**lpqO Probable conserved lipoprotein LpqO, Mycobacterium tuberculosis**

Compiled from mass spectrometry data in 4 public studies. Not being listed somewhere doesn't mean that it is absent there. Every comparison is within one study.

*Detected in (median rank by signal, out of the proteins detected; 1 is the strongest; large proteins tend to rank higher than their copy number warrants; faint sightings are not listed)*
cultured cells	#1400 of 2600 (3 studies, 480 to 1600)

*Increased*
corramycin (0.125x MIC, 5 d) vs DMSO — Mycobacterium tuberculosis H37Ra cells grown in 7H9 medium with OADC — 1.9× (n=4)
acid stress pH 4.5 vs pH 6.5 — culture filtrate of Mycobacterium tuberculosis clinical isolate S169 cultures — 2.5× (n=3)

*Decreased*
acid stress pH 4.5 vs pH 6.5 — cell lysate of Mycobacterium tuberculosis clinical isolate S169 cultures — 1.7× (n=3)